carB – carbamoyl-phosphate synthase, large subunit in Mycolicibacterium smegmatis

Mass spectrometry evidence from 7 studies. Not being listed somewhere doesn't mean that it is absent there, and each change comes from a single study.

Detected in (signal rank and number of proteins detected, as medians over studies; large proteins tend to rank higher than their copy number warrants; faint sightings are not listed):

cultured cells	rank 340 of 3200 (6 studies, 150 to 550)

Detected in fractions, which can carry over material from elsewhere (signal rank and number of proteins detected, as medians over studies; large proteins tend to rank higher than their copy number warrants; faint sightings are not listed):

cultured cells, soluble fraction	rank 48 of 1600 (1 study)
cultured cells, ribosomes	rank 710 of 3100 (1 study)